# EOG090X0BEK ATP synthase subunit gamma in Daphnia magna

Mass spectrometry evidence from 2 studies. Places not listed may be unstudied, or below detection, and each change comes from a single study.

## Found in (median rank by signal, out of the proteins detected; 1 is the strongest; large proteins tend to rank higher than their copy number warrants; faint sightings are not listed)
* gut; #260 of 5000 (1 study)
* whole organism; #210 of 2300 (1 study)
* whole body; #290 of 4400 (1 study)